== Rattus norvegicus Lysyl oxidase homolog 2 (Loxl2) ==

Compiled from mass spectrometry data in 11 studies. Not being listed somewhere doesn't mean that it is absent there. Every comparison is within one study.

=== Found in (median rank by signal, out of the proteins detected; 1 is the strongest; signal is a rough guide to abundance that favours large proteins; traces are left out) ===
* bone marrow mesenchymal stromal cells — rank 1700 of 7300 (1 study)
* cardiomyocyte-neuron co-culture — rank 1400 of 2500 (1 study)
* heart — rank 2900 of 6700 (1 study)
* astrocytes — rank 2300 of 3700 (1 study)
* glomerulus — rank 3700 of 6200 (1 study)
* heart primordium — rank 4100 of 7200 (1 study)
* primitive heart tube — rank 4200 of 7100 (1 study)
* cultured neuronal cells — rank 4300 of 6300 (1 study)

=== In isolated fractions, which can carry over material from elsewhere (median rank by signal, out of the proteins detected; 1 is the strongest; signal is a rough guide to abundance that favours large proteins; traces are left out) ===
* cultured neuronal cells, culture medium — rank 750 of 2900 (1 study)
* L6 myoblasts, membranes — rank 1200 of 6200 (1 study)

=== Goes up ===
* doxorubicin vs saline — hearts of young Sprague-Dawley rats, males and females pooled — 1.8-fold (n=6)
* Tbx18 transduction vs GFP transduction — neonatal rat ventricular myocytes in culture — 1.6-fold (n=5)

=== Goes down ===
* 7-day myotubes vs undifferentiated myoblasts — membrane-enriched fraction of rat L6 myoblast cell line differentiated into myotubes — 1.4-fold (n=3)

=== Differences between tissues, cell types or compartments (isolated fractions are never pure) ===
* defect callus with scaffold vs contralateral bone, non-diabetic rats, 21 days — femoral bone tissue of rats — 1.6-fold lower (n=4)
* defect callus with scaffold vs contralateral bone, diabetic rats, 21 days — femoral bone tissue of rats — 1.4-fold lower (n=4)